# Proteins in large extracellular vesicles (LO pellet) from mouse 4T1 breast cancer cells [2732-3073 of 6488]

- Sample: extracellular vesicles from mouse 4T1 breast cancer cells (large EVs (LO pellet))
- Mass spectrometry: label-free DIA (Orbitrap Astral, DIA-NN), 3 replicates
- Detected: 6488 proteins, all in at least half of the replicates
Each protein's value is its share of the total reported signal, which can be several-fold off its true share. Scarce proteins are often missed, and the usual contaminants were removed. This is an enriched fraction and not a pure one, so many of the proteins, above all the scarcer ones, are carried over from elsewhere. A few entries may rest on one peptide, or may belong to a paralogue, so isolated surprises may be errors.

| rank | gene name | accession | amount (ppm) | detected in | annotated in |
| --- | --- | --- | --- | --- | --- |
| 2732 | Get4 | Q9D1H7 | 34 | 3/3 | cytoplasm and cytosol |
| 2733 | Gbp1 | Q01514 | 34 | 3/3 | cytoplasmic vesicle membrane and Golgi |
| 2734 | Ranbp9 | P69566 | 34 | 3/3 | cytoplasm and cell membrane |
| 2735 | B4galnt1 | Q09200 | 34 | 3/3 | Golgi |
| 2736 | Mindy3 | Q9CV28 | 34 | 3/3 | nucleus |
| 2737 | Mab21l4 | Q8CEZ4 | 34 | 3/3 |  |
| 2738 | Ca9 | Q8VHB5 | 34 | 3/3 | nucleus and nucleolus |
| 2739 | Parn | Q8VDG3 | 34 | 3/3 | nucleus and cytoplasm |
| 2740 | Atg5 | Q99J83 | 34 | 3/3 | cytoplasm and preautophagosomal structure membrane |
| 2741 | Snx18 | Q91ZR2 | 34 | 3/3 | endomembrane system and endosome membrane |
| 2742 | Mon2 | Q80TL7 | 34 | 3/3 | early endosome membrane |
| 2743 | Dapk3 | O54784 | 34 | 3/3 | nucleus and pml body |
| 2744 | Stat5b | P42232 | 34 | 3/3 | cytoplasm and nucleus |
| 2745 | Gbf1 | Q6DFZ1 | 34 | 3/3 | Golgi and endoplasmic reticulum |
| 2746 | Snapin | Q9Z266 | 34 | 3/3 | membrane and cytoplasm |
| 2747 | Fnbp1l | Q8K012 | 34 | 3/3 | cytoplasm and cytoskeleton |
| 2748 | Sft2d2 | Q8VD57 | 34 | 3/3 | membrane |
| 2749 | Plcg1 | Q62077 | 34 | 3/3 | cell projection and lamellipodium |
| 2750 | Cmpk2 | Q3U5Q7 | 33 | 3/3 | mitochondrion |
| 2751 | Cbl | P22682 | 33 | 3/3 | cytoplasm and cell membrane |
| 2752 | Akr1b8 | P45377 | 33 | 3/3 | cytoplasm |
| 2753 | Ltn1 | Q6A009 | 33 | 3/3 | cytoplasm and cytosol |
| 2754 | Pgs1 | Q8BHF7 | 33 | 3/3 | mitochondrion |
| 2755 | Map3k2 | Q61083 | 33 | 3/3 | cytoplasm and nucleus |
| 2756 | Mob2 | Q8VI63 | 33 | 3/3 | nucleus and cytoplasm |
| 2757 | Rcc1 | Q8VE37 | 33 | 3/3 | nucleus and chromosome |
| 2758 | Helz2 | E9QAM5 | 33 | 3/3 | cytoplasm |
| 2759 | Golm2 | Q6P2L7 | 33 | 3/3 | membrane |
| 2760 | Ak4 | Q9WUR9 | 33 | 3/3 | mitochondrion |
| 2761 | Spg21 | Q9CQC8 | 33 | 3/3 | cytoplasm |
| 2762 | Eipr1 | Q8K0G5 | 33 | 3/3 | Golgi |
| 2763 | Ddx18 | Q8K363 | 33 | 3/3 | nucleus and nucleolus |
| 2764 | Scyl1 | Q9EQC5 | 33 | 3/3 | cytoplasm and cytoskeleton |
| 2765 | Tmem161b | Q8C2L6 | 33 | 3/3 | cell membrane |
| 2766 | Fdxr | Q61578 | 33 | 3/3 | mitochondrion |
| 2767 | Mras | O08989 | 33 | 3/3 | cell membrane |
| 2768 | Larp4b | Q6A0A2 | 33 | 3/3 | cytoplasm and cytosol |
| 2769 | Cdk17 | Q8K0D0 | 33 | 3/3 |  |
| 2770 | Wdr12 | Q9JJA4 | 33 | 3/3 | nucleus and nucleolus |
| 2771 | Nadk | P58058 | 33 | 3/3 |  |
| 2772 | Fmnl3 | Q6ZPF4 | 33 | 3/3 | cytoplasm and cell membrane |
| 2773 | Cd109 | Q8R422 | 33 | 3/3 | cell membrane |
| 2774 | Idh3g | P70404 | 33 | 3/3 | mitochondrion |
| 2775 | Pip4k2b | Q80XI4 | 33 | 3/3 | endoplasmic reticulum and cell membrane |
| 2776 | Serpine1 | P22777 | 33 | 3/3 | secreted |
| 2777 | Dctn6 | Q9WUB4 | 33 | 3/3 | cytoplasm and cytoskeleton |
| 2778 | Yrdc | Q3U5F4 | 33 | 3/3 | cytoplasm and mitochondrion |
| 2779 | Hycc1 | Q6P9N1 | 33 | 3/3 | cytoplasm and cytosol |
| 2780 | Ddx20 | Q9JJY4 | 33 | 3/3 | cytoplasm and nucleus |
| 2781 | Lgalsl | Q8VED9 | 33 | 3/3 |  |
| 2782 | Smarce1 | O54941 | 33 | 3/3 | nucleus |
| 2783 | L2hgdh | Q91YP0 | 33 | 3/3 | mitochondrion |
| 2784 | Atg7 | Q9D906 | 33 | 3/3 | cytoplasm and preautophagosomal structure |
| 2785 | Utp20 | Q5XG71 | 33 | 3/3 | nucleus and nucleolus |
| 2786 | Cog3 | Q8CI04 | 33 | 3/3 | Golgi |
| 2787 | Atp6v1d | P57746 | 33 | 3/3 | membrane and cytoplasmic vesicle |
| 2788 | Svil | Q8K4L3 | 33 | 3/3 | cell membrane and cytoplasm |
| 2789 | Ciao1 | Q99KN2 | 33 | 3/3 | cytoplasm |
| 2790 | Rpp30 | O88796 | 33 | 3/3 | nucleus and nucleolus |
| 2791 | Tap2 | P36371 | 33 | 3/3 | endoplasmic reticulum |
| 2792 | Dctd | Q8K2D6 | 33 | 3/3 |  |
| 2793 | Acyp1 | P56376 | 33 | 3/3 |  |
| 2794 | Mitd1 | Q8VDV8 | 33 | 3/3 | late endosome membrane and midbody |
| 2795 | Tmem138 | Q9D6G5 | 33 | 3/3 | vacuole and cell projection |
| 2796 | Syvn1 | Q9DBY1 | 33 | 3/3 | endoplasmic reticulum |
| 2797 | Ppp6r1 | Q7TSI3 | 33 | 3/3 | cytoplasm |
| 2798 | Axl | Q00993 | 32 | 3/3 | cell membrane |
| 2799 | Sh3bgrl3 | Q91VW3 | 32 | 3/3 | cytoplasm and cytosol |
| 2800 | Gstm5 | P48774 | 32 | 3/3 | cytoplasm |
| 2801 | Faf1 | P54731 | 32 | 3/3 | nucleus |
| 2802 | Hdac6 | Q9Z2V5 | 32 | 3/3 | cytoplasm and cytoskeleton |
| 2803 | Unc45a | Q99KD5 | 32 | 3/3 | cytoplasm and perinuclear region |
| 2804 | Cux1 | P70403 | 32 | 3/3 | Golgi |
| 2805 | Ptgr2 | Q8VDQ1 | 32 | 3/3 | cytoplasm |
| 2806 | Tlr4 | Q9QUK6 | 32 | 3/3 | cell membrane and early endosome |
| 2807 | Ablim1 | Q8K4G5 | 32 | 3/3 | cytoplasm and cytoskeleton |
| 2808 | Acot8 | P58137 | 32 | 3/3 | peroxisome |
| 2809 | Exog | Q8C163 | 32 | 3/3 | mitochondrion |
| 2810 | Timm17b | Q9Z0V7 | 32 | 3/3 | mitochondrion |
| 2811 | Ankrd28 | Q505D1 | 32 | 3/3 | nucleus and nucleoplasm |
| 2812 | Alg2 | Q9DBE8 | 32 | 3/3 | endoplasmic reticulum |
| 2813 | Pak4 | Q8BTW9 | 32 | 3/3 | cytoplasm |
| 2814 | Slc49a4 | Q8BFQ6 | 32 | 3/3 | lysosome |
| 2815 | Hp1bp3 | Q3TEA8 | 32 | 3/3 | nucleus and chromosome |
| 2816 | Cgnl1 | Q6AW69 | 32 | 3/3 | cell junction and tight junction |
| 2817 | Tars3 | Q8BLY2 | 32 | 3/3 | cytoplasm and nucleus |
| 2818 | Acad10 | Q8K370 | 32 | 3/3 |  |
| 2819 | Atp7a | Q64430 | 32 | 3/3 | Golgi and cell membrane |
| 2820 | Mre11 | Q61216 | 32 | 3/3 | nucleus and chromosome |
| 2821 | Tcea1 | P10711 | 32 | 3/3 | nucleus |
| 2822 | Prrc2c | Q3TLH4 | 32 | 3/3 | cytoplasm and stress granule |
| 2823 | Slc38a7 | Q8BWH0 | 32 | 3/3 | lysosome and cell projection |
| 2824 | Ptpn12 | P35831 | 32 | 3/3 | cytoplasm and cell junction |
| 2825 | Rela | Q04207 | 32 | 3/3 | nucleus and cytoplasm |
| 2826 | Itgb1bp1 | O35671 | 32 | 3/3 | nucleus and cytoplasm |
| 2827 | Rpa1 | Q8VEE4 | 32 | 3/3 | nucleus and pml body |
| 2828 | Cybc1 | Q3TYS2 | 32 | 3/3 | endoplasmic reticulum |
| 2829 | Cdk5rap3 | Q99LM2 | 32 | 3/3 | endoplasmic reticulum and cytoplasm |
| 2830 | Ndufa5 | Q9CPP6 | 32 | 3/3 | mitochondrion |
| 2831 | Rpap3 | Q9D706 | 32 | 3/3 |  |
| 2832 | Atg3 | Q9CPX6 | 32 | 3/3 | cytoplasm |
| 2833 | Timm29 | Q8BGX2 | 32 | 3/3 | mitochondrion |
| 2834 | Ppp1r13l | Q5I1X5 | 32 | 3/3 | cytoplasm and nucleus |
| 2835 | Hyi | Q8R1F5 | 32 | 3/3 |  |
| 2836 | Aak1 | Q3UHJ0 | 32 | 3/3 | cell membrane and membrane |
| 2837 | F10 | O88947 | 32 | 3/3 | secreted |
| 2838 | Rae1 | Q8C570 | 32 | 3/3 | cytoplasm and nucleus |
| 2839 | Bnip1 | Q6QD59 | 32 | 3/3 | endoplasmic reticulum and mitochondrion |
| 2840 | Ranbp10 | Q6VN19 | 32 | 3/3 | cytoplasm and nucleus |
| 2841 | Gpr39 | Q5U431 | 32 | 3/3 | cell membrane |
| 2842 | Cobll1 | Q3UMF0 | 32 | 3/3 |  |
| 2843 | Grk6 | O70293 | 32 | 3/3 | membrane |
| 2844 | Slc25a17 | O70579 | 32 | 3/3 | cytoplasm and peroxisome |
| 2845 | Dagla | Q6WQJ1 | 31 | 3/3 | cell membrane and cell projection |
| 2846 | Kiaa2013 | Q91X21 | 31 | 3/3 | membrane |
| 2847 | Rab4a | P56371 | 31 | 3/3 | membrane and cytoplasm |
| 2848 | Upf2 | A2AT37 | 31 | 3/3 | cytoplasm and perinuclear region |
| 2849 | Rhobtb3 | Q9CTN4 | 31 | 3/3 | Golgi |
| 2850 | Enoph1 | Q8BGB7 | 31 | 3/3 | cytoplasm and nucleus |
| 2851 | Arfip1 | G5E8V9 | 31 | 3/3 | Golgi |
| 2852 | Ddx46 | Q569Z5 | 31 | 3/3 | nucleus and cajal body |
| 2853 | Frmd8 | Q3UFK8 | 31 | 3/3 | cytoplasm and cytosol |
| 2854 | Cip2a | Q8BWY9 | 31 | 3/3 | cytoplasm and chromosome |
| 2855 | Yif1b | Q9CX30 | 31 | 3/3 | endoplasmic reticulum and Golgi |
| 2856 | Inppl1 | Q6P549 | 31 | 3/3 | cytoplasm and cytosol |
| 2857 | Sec11c | Q9D8V7 | 31 | 3/3 | endoplasmic reticulum |
| 2858 | Dnaaf10 | Q8BGF3 | 31 | 3/3 | dynein axonemal particle |
| 2859 | Pdcl3 | Q8BVF2 | 31 | 3/3 | cytoplasm and perinuclear region |
| 2860 | Dtd1 | Q9DD18 | 31 | 3/3 | nucleus and cytoplasm |
| 2861 | Mvb12a | Q78HU3 | 31 | 3/3 | cytoplasm and cytoskeleton |
| 2862 | Ppie | Q9QZH3 | 31 | 3/3 | nucleus |
| 2863 | Supt6h | Q62383 | 31 | 3/3 | nucleus |
| 2864 | Ltbp3 | Q61810 | 31 | 3/3 | secreted and extracellular space |
| 2865 | Lars2 | Q8VDC0 | 31 | 3/3 | mitochondrion |
| 2866 | Tlr2 | Q9QUN7 | 31 | 3/3 | cell membrane and cytoplasmic vesicle |
| 2867 | Trappc5 | Q9CQA1 | 31 | 3/3 | Golgi and endoplasmic reticulum |
| 2868 | Ech1 | O35459 | 31 | 3/3 | mitochondrion and peroxisome |
| 2869 | Top3b | Q9Z321 | 31 | 3/3 |  |
| 2870 | Aasdhppt | Q9CQF6 | 31 | 3/3 | cytoplasm and cytosol |
| 2871 | mt-Nd3 | P03899 | 31 | 3/3 | mitochondrion |
| 2872 | Txnrd2 | Q9JLT4 | 31 | 3/3 | mitochondrion |
| 2873 | Polr3c | Q9D483 | 31 | 3/3 | nucleus |
| 2874 | Icam1 | P13597 | 31 | 3/3 | membrane |
| 2875 | Itsn1 | Q9Z0R4 | 31 | 3/3 | endomembrane system and synapse |
| 2876 | Fyn | P39688 | 31 | 3/3 | cytoplasm and nucleus |
| 2877 | Nob1 | Q8BW10 | 31 | 3/3 | nucleus |
| 2878 | Slc38a10 | Q5I012 | 31 | 3/3 | membrane |
| 2879 | Vti1b | O88384 | 31 | 3/3 | early endosome membrane and late endosome membrane |
| 2880 | Lyst | P97412 | 31 | 3/3 | cytoplasm |
| 2881 | Zc3h15 | Q3TIV5 | 31 | 3/3 | cytoplasm and nucleus |
| 2882 | Agap3 | Q8VHH5 | 31 | 3/3 | cytoplasm |
| 2883 | Erbb3 | Q61526 | 31 | 3/3 | membrane |
| 2884 | Fry | E9Q8I9 | 31 | 3/3 | cytoplasm and cytoskeleton |
| 2885 | Poglut2 | Q9JHP7 | 31 | 3/3 | endoplasmic reticulum |
| 2886 | Fermt2 | Q8CIB5 | 31 | 3/3 | cytoplasm and cell cortex |
| 2887 | Aqp1 | Q02013 | 31 | 3/3 | cell membrane |
| 2888 | Isoc1 | Q91V64 | 31 | 3/3 |  |
| 2889 | Tecpr1 | Q80VP0 | 31 | 3/3 | cytoplasmic vesicle and autophagosome membrane |
| 2890 | Arhgap35 | Q91YM2 | 31 | 3/3 | cytoplasm and cytoskeleton |
| 2891 | Grwd1 | Q810D6 | 31 | 3/3 | nucleus and nucleolus |
| 2892 | Rab17 | P35292 | 31 | 3/3 | recycling endosome membrane and melanosome |
| 2893 | Stx3 | Q64704 | 30 | 3/3 | membrane and photoreceptor inner segment |
| 2894 | Rptor | Q8K4Q0 | 30 | 3/3 | cytoplasm and lysosome |
| 2895 | Hyal2 | O35632 | 30 | 3/3 | cell membrane |
| 2896 | Ptdss2 | Q9Z1X2 | 30 | 3/3 | endoplasmic reticulum and membrane |
| 2897 | Pik3c2a | Q61194 | 30 | 3/3 | cell membrane and cytoplasmic vesicle |
| 2898 | Vps18 | Q8R307 | 30 | 3/3 | late endosome membrane and lysosome |
| 2899 | Pcid2 | Q8BFV2 | 30 | 3/3 | cytoplasm and nucleus |
| 2900 | Cog2 | Q921L5 | 30 | 3/3 | Golgi |
| 2901 | Fads2 | Q9Z0R9 | 30 | 3/3 | endoplasmic reticulum |
| 2902 | Cdc5l | Q6A068 | 30 | 3/3 | nucleus and cytoplasm |
| 2903 | Tab1 | Q8CF89 | 30 | 3/3 | cytoplasm and cytosol |
| 2904 | Aldh5a1 | Q8BWF0 | 30 | 3/3 | mitochondrion |
| 2905 | Eri1 | Q7TMF2 | 30 | 3/3 | cytoplasm and nucleus |
| 2906 | Gbp2 | Q9Z0E6 | 30 | 3/3 | cytoplasmic vesicle membrane and Golgi |
| 2907 | Fzd6 | Q61089 | 30 | 3/3 | membrane and cell membrane |
| 2908 | Rrs1 | Q9CYH6 | 30 | 3/3 | nucleus and nucleolus |
| 2909 | Exosc2 | Q8VBV3 | 30 | 3/3 | cytoplasm and nucleus |
| 2910 | Celsr1 | O35161 | 30 | 3/3 | cell membrane |
| 2911 | Ndufa6 | Q9CQZ5 | 30 | 3/3 | mitochondrion |
| 2912 | Clcn5 | Q9WVD4 | 30 | 3/3 | Golgi and endosome membrane |
| 2913 | Ca13 | Q9D6N1 | 30 | 3/3 |  |
| 2914 | Mtnd4 | P03911 | 30 | 3/3 | mitochondrion |
| 2915 | Stk11ip | Q3TAA7 | 30 | 3/3 | cytoplasm |
| 2916 | Ipo8 | Q7TMY7 | 30 | 3/3 | cytoplasm and nucleus |
| 2917 | Slc11a1 | P41251 | 30 | 3/3 | late endosome membrane and lysosome |
| 2918 | Ufsp2 | Q99K23 | 30 | 3/3 | endoplasmic reticulum and cytoplasm |
| 2919 | Cc2d1b | Q8BRN9 | 30 | 3/3 | nucleus |
| 2920 | Pigu | Q8K358 | 30 | 3/3 | endoplasmic reticulum |
| 2921 | Mtmr12 | Q80TA6 | 30 | 3/3 | cytoplasm and sarcoplasmic reticulum |
| 2922 | Lpcat4 | Q6NVG1 | 30 | 3/3 | endoplasmic reticulum |
| 2923 | Clip2 | Q9Z0H8 | 30 | 3/3 | cytoplasm and cytoskeleton |
| 2924 | Kif2a | P28740 | 30 | 3/3 | cytoplasm and cytoskeleton |
| 2925 | Stx2 | Q00262 | 30 | 3/3 | membrane |
| 2926 | Nudt16l1 | Q8VHN8 | 30 | 3/3 | nucleus |
| 2927 | Hip1 | Q8VD75 | 30 | 3/3 | cytoplasm and nucleus |
| 2928 | Gipc2 | Q9Z2H7 | 30 | 3/3 | cytoplasm |
| 2929 | Prpf4 | Q9DAW6 | 30 | 3/3 | nucleus |
| 2930 | Depdc7 | Q91WS7 | 30 | 3/3 |  |
| 2931 | Vrk1 | Q80X41 | 30 | 3/3 | nucleus and cytoplasm |
| 2932 | Stx8 | O88983 | 30 | 3/3 | membrane |
| 2933 | Commd4 | Q9CQ02 | 30 | 3/3 | cytoplasm and nucleus |
| 2934 | Ppef2 | O35385 | 30 | 3/3 |  |
| 2935 | Hmg20a | Q9DC33 | 30 | 2/3 | nucleus |
| 2936 | Sart3 | Q9JLI8 | 30 | 3/3 | nucleus and nucleoplasm |
| 2937 | Bcs1l | Q9CZP5 | 30 | 3/3 | mitochondrion |
| 2938 | Fbxo4 | Q8CHQ0 | 30 | 3/3 | cytoplasm |
| 2939 | Dock1 | Q8BUR4 | 30 | 3/3 | cytoplasm and membrane |
| 2940 | Plod2 | Q9R0B9 | 30 | 3/3 | rough endoplasmic reticulum membrane |
| 2941 | Ubr2 | Q6WKZ8 | 30 | 3/3 | nucleus and chromosome |
| 2942 | Il24 | Q925S4 | 30 | 3/3 | secreted |
| 2943 | Pold1 | P52431 | 30 | 3/3 | nucleus |
| 2944 | Smg1 | Q8BKX6 | 30 | 3/3 | nucleus and cytoplasm |
| 2945 | Kctd5 | Q8VC57 | 30 | 3/3 | cytoplasm and cytosol |
| 2946 | Tbc1d2 | B1AVH7 | 29 | 3/3 | cytoplasm and cytoplasmic vesicle |
| 2947 | Cpsf7 | Q8BTV2 | 29 | 3/3 | nucleus and cytoplasm |
| 2948 | L3hypdh | Q9CXA2 | 29 | 3/3 |  |
| 2949 | Plekhg3 | Q4VAC9 | 29 | 3/3 | cytoplasm and cytoskeleton |
| 2950 | Rcn2 | Q8BP92 | 29 | 3/3 | endoplasmic reticulum |
| 2951 | Sec14l1 | A8Y5H7 | 29 | 3/3 | cytoplasm and Golgi |
| 2952 | Rida | P52760 | 29 | 3/3 | cytoplasm and nucleus |
| 2953 | Htra2 | Q9JIY5 | 29 | 3/3 | mitochondrion |
| 2954 | Saal1 | Q9D2C2 | 29 | 3/3 | nucleus |
| 2955 | Ctsh | P49935 | 29 | 3/3 | lysosome |
| 2956 | Ndufa2 | Q9CQ75 | 29 | 3/3 | mitochondrion |
| 2957 | Gfod2 | Q9CYH5 | 29 | 3/3 | secreted and extracellular space |
| 2958 | Gltp | Q9JL62 | 29 | 3/3 | cytoplasm |
| 2959 | Rbms1 | Q91W59 | 29 | 3/3 | nucleus |
| 2960 | Ybx3 | Q9JKB3 | 29 | 3/3 | cytoplasm and nucleus |
| 2961 | Nxf1 | Q99JX7 | 29 | 3/3 | nucleus and nucleoplasm |
| 2962 | Dhx29 | Q6PGC1 | 29 | 3/3 | cytoplasm |
| 2963 | Skt | A2AQ25 | 29 | 3/3 | cytoplasm and cytoskeleton |
| 2964 | Ptpre | P49446 | 29 | 3/3 | cell membrane and cytoplasm |
| 2965 | Arl6ip1 | Q9JKW0 | 29 | 3/3 | endomembrane system and endoplasmic reticulum |
| 2966 | Map4k5 | Q8BPM2 | 29 | 3/3 | cytoplasm |
| 2967 | Trim56 | Q80VI1 | 29 | 3/3 | cytoplasm |
| 2968 | Gjb3 | P28231 | 29 | 3/3 | cell membrane and cell junction |
| 2969 | Arglu1 | Q3UL36 | 29 | 3/3 | nucleus and chromosome |
| 2970 | Cavin3 | Q91VJ2 | 29 | 3/3 | cytoplasm and cytosol |
| 2971 | Lclat1 | Q3UN02 | 29 | 3/3 | endoplasmic reticulum |
| 2972 | Sec14l2 | Q99J08 | 29 | 3/3 | cytoplasm and nucleus |
| 2973 | Brix1 | Q9DCA5 | 29 | 3/3 | nucleus and nucleolus |
| 2974 | Il1rap | Q61730 | 29 | 3/3 | cell membrane and secreted |
| 2975 | Glrx5 | Q80Y14 | 29 | 3/3 | mitochondrion |
| 2976 | Armc6 | Q8BNU0 | 29 | 3/3 |  |
| 2977 | Epb41 | P48193 | 29 | 3/3 | nucleus and cytoplasm |
| 2978 | Pnpt1 | Q8K1R3 | 29 | 3/3 | cytoplasm and mitochondrion |
| 2979 | Cnnm3 | Q32NY4 | 29 | 3/3 | cell membrane |
| 2980 | Ccz1 | Q8C1Y8 | 29 | 3/3 | lysosome |
| 2981 | Plekha2 | Q9ERS5 | 29 | 3/3 | cytoplasm and cell membrane |
| 2982 | Alg10b | Q3UGP8 | 29 | 3/3 | endoplasmic reticulum |
| 2983 | Srp19 | Q9D7A6 | 29 | 3/3 | cytoplasm and nucleus |
| 2984 | Npnt | Q91V88 | 29 | 3/3 | secreted and extracellular space |
| 2985 | Alyref | O08583 | 29 | 3/3 | nucleus and cytoplasm |
| 2986 | Cdk11b | P24788 | 29 | 3/3 |  |
| 2987 | Chuk | Q60680 | 29 | 3/3 | cytoplasm and nucleus |
| 2988 | Tbc1d10a | P58802 | 29 | 3/3 | cell projection and microvillus |
| 2989 | Slc6a8 | Q8VBW1 | 29 | 3/3 | cell membrane and apical cell membrane |
| 2990 | Rmc1 | Q8VC42 | 29 | 3/3 | lysosome and late endosome membrane |
| 2991 | Tom1l2 | Q5SRX1 | 29 | 3/3 |  |
| 2992 | Hspa1l | P16627 | 29 | 3/3 |  |
| 2993 | Setd7 | Q8VHL1 | 29 | 3/3 | nucleus and chromosome |
| 2994 | Ctu2 | Q3U308 | 29 | 3/3 | cytoplasm |
| 2995 | Sspn | Q62147 | 29 | 3/3 | cell membrane and sarcolemma |
| 2996 | St3gal4 | Q91Y74 | 29 | 3/3 | Golgi |
| 2997 | Cxcl1 | P12850 | 29 | 3/3 | secreted |
| 2998 | Tor1b | Q9ER41 | 29 | 3/3 | endoplasmic reticulum and nucleus |
| 2999 | B4gat1 | Q8BWP8 | 29 | 3/3 | Golgi |
| 3000 | Ipo11 | Q8K2V6 | 29 | 3/3 | cytoplasm and nucleus |
| 3001 | Ubqln2 | Q9QZM0 | 29 | 3/3 | cytoplasm and nucleus |
| 3002 | Acad8 | Q9D7B6 | 29 | 3/3 | mitochondrion |
| 3003 | Isg20 | Q9JL16 | 29 | 3/3 | nucleus and nucleolus |
| 3004 | Aga | Q64191 | 29 | 3/3 | lysosome |
| 3005 | Cpsf1 | Q9EPU4 | 29 | 3/3 | nucleus and nucleoplasm |
| 3006 | Osgep | Q8BWU5 | 29 | 3/3 | cytoplasm and nucleus |
| 3007 | Tomm20 | Q9DCC8 | 29 | 3/3 | mitochondrion |
| 3008 | Ppp4r3a | Q6P2K6 | 29 | 3/3 | cytoplasm and cytoskeleton |
| 3009 | Acap2 | Q6ZQK5 | 28 | 3/3 | endosome membrane and cell membrane |
| 3010 | Wfdc2 | Q9DAU7 | 28 | 3/3 | secreted |
| 3011 | Alg8 | Q6P8H8 | 28 | 3/3 | endoplasmic reticulum |
| 3012 | Rnf114 | Q9ET26 | 28 | 3/3 | cytoplasm and nucleus |
| 3013 | Fcho2 | Q3UQN2 | 28 | 3/3 | membrane and clathrin-coated pit |
| 3014 | Tbc1d1 | Q60949 | 28 | 3/3 | nucleus |
| 3015 | Crbn | Q8C7D2 | 28 | 3/3 | cytoplasm and nucleus |
| 3016 | Rdh13 | Q8CEE7 | 28 | 3/3 | mitochondrion |
| 3017 | Atp8a1 | P70704 | 28 | 3/3 | cytoplasmic vesicle and secretory vesicle |
| 3018 | Cdk2 | P97377 | 28 | 3/3 | cytoplasm and cytoskeleton |
| 3019 | Ccdc93 | Q7TQK5 | 28 | 3/3 | early endosome |
| 3020 | Hat1 | Q8BY71 | 28 | 3/3 | nucleus and mitochondrion |
| 3021 | Nagk | Q9QZ08 | 28 | 3/3 |  |
| 3022 | Degs1 | O09005 | 28 | 3/3 | mitochondrion and endoplasmic reticulum |
| 3023 | Ptprf | A2A8L5 | 28 | 3/3 | membrane |
| 3024 | Atxn2 | O70305 | 28 | 3/3 | cytoplasm |
| 3025 | Flrt3 | Q8BGT1 | 28 | 3/3 | cell membrane and presynaptic cell membrane |
| 3026 | Gtf2a1 | Q99PM3 | 28 | 3/3 | nucleus |
| 3027 | Kif11 | Q6P9P6 | 28 | 3/3 | cytoplasm and cytoskeleton |
| 3028 | Mrpl21 | Q9D1N9 | 28 | 3/3 | mitochondrion |
| 3029 | Cnn2 | Q08093 | 28 | 3/3 |  |
| 3030 | Srpk2 | O54781 | 28 | 3/3 | cytoplasm and nucleus |
| 3031 | Cox5a | P12787 | 28 | 3/3 | mitochondrion |
| 3032 | Has2 | P70312 | 28 | 3/3 | cell membrane and endoplasmic reticulum |
| 3033 | Zng1 | Q8VEH6 | 28 | 3/3 | nucleus |
| 3034 | Epm2aip1 | Q8VEH5 | 28 | 3/3 | endoplasmic reticulum |
| 3035 | Cdc42bpa | Q3UU96 | 28 | 3/3 | cytoplasm and cell projection |
| 3036 | Uchl3 | Q9JKB1 | 28 | 3/3 | cytoplasm |
| 3037 | Arl4c | P61208 | 28 | 3/3 | cell projection and filopodium |
| 3038 | Lmnb2 | P21619 | 28 | 3/3 | nucleus |
| 3039 | Trappc1 | Q5NCF2 | 28 | 3/3 | Golgi and endoplasmic reticulum |
| 3040 | Rbbp7 | Q60973 | 28 | 3/3 | nucleus |
| 3041 | Fkbp5 | Q64378 | 28 | 3/3 | cytoplasm and nucleus |
| 3042 | Smarca4 | Q3TKT4 | 28 | 3/3 | nucleus |
| 3043 | Adss1 | P28650 | 28 | 3/3 | cytoplasm and membrane |
| 3044 | Aaas | P58742 | 28 | 3/3 | nucleus and nuclear pore complex |
| 3045 | Shoc2 | O88520 | 28 | 3/3 | cytoplasm and nucleus |
| 3046 | Dalrd3 | Q6PJN8 | 28 | 3/3 |  |
| 3047 | Ddx41 | Q91VN6 | 28 | 3/3 | nucleus and cytoplasm |
| 3048 | Numb | Q9QZS3 | 28 | 3/3 | cell membrane and endosome membrane |
| 3049 | Pccb | Q99MN9 | 28 | 3/3 | mitochondrion |
| 3050 | Sorcs2 | Q9EPR5 | 28 | 3/3 | cell membrane and cell projection |
| 3051 | Impdh1 | P50096 | 28 | 3/3 | cytoplasm and nucleus |
| 3052 | Nudt2 | P56380 | 28 | 3/3 |  |
| 3053 | Misp | Q9D279 | 28 | 3/3 | cell junction and focal adhesion |
| 3054 | Mbnl2 | Q8C181 | 28 | 3/3 | nucleus and cytoplasm |
| 3055 | Rhbdf1 | Q6PIX5 | 28 | 3/3 | endoplasmic reticulum and Golgi |
| 3056 | Cc2d1a | Q8K1A6 | 28 | 3/3 | cytoplasm and nucleus |
| 3057 | Nup37 | Q9CWU9 | 28 | 3/3 | chromosome and centromere |
| 3058 | Dtx3l | Q3UIR3 | 28 | 3/3 | cytoplasm and nucleus |
| 3059 | Gcdh | Q60759 | 28 | 3/3 | mitochondrion |
| 3060 | Ptprs | B0V2N1 | 28 | 3/3 | cell membrane and cell projection |
| 3061 | Rcbtb2 | Q99LJ7 | 28 | 3/3 | cytoplasmic vesicle and secretory vesicle |
| 3062 | Flad1 | Q8R123 | 28 | 3/3 | cytoplasm |
| 3063 | Dennd10 | Q9D8N2 | 28 | 3/3 | late endosome |
| 3064 | Ttc27 | Q8CD92 | 28 | 3/3 |  |
| 3065 | Pdrg1 | P59048 | 28 | 3/3 | cytoplasm |
| 3066 | Abhd11 | Q8K4F5 | 28 | 3/3 | mitochondrion |
| 3067 | Tubb1 | A2AQ07 | 28 | 3/3 | cytoplasm and cytoskeleton |
| 3068 | Pbk | Q9JJ78 | 28 | 3/3 |  |
| 3069 | Wdr4 | Q9EP82 | 28 | 3/3 | nucleus and chromosome |
| 3070 | Ccar2 | Q8VDP4 | 28 | 3/3 | nucleus and cytoplasm |
| 3071 | Pggt1b | Q8BUY9 | 28 | 3/3 |  |
| 3072 | Fnip1 | Q68FD7 | 27 | 3/3 | lysosome and cytoplasm |
| 3073 | Rfk | Q8CFV9 | 27 | 3/3 | cytoplasm |